Danio rerio lsp1b (Lymphocyte specific protein 1 b isoform 1) [A0A0G2KYR2]

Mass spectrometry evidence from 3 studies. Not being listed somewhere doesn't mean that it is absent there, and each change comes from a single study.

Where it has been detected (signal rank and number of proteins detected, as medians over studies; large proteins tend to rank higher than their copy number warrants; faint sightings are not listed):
• larval trunk | no. 2000 of 5700 (1 study)
• endothelial cells | no. 1400 of 2000 (1 study)
• PAC2 cells | no. 4100 of 6400 (1 study)

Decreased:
• zebrafish PAC2 embryonic cell line cultured cells; day 28 (late stationary phase) vs day 4 (early exponential phase): 3.1x (n=3)
• zebrafish PAC2 embryonic cell line cultured cells; day 18 (early stationary phase) vs day 7 (mid-exponential phase): 1.8x (n=3)